Title: Putative amidase (PA14_72660) in Pseudomonas aeruginosa [A0A0H2ZJT4]

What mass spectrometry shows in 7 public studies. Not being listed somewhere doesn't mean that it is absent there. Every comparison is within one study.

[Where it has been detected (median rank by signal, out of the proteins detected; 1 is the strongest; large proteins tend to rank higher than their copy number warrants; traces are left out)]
• cultured cells | no. 450 of 2600 (6 studies, 210 to 2900)
• pellicle biofilm | no. 510 of 1800 (1 study)

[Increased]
• nutrient-replete growth vs 48 h nitrogen starvation, in Pseudomonas aeruginosa UCBPP-PA14 cells in MOPS minimal medium: 2.1x (n=4)
• 3 h vs 1 h of growth, in Pseudomonas aeruginosa PA14 liquid cultures: 2.4x (n=4)
• 6 h vs 1 h of growth, in Pseudomonas aeruginosa PA14 liquid cultures: 1.6x (n=4)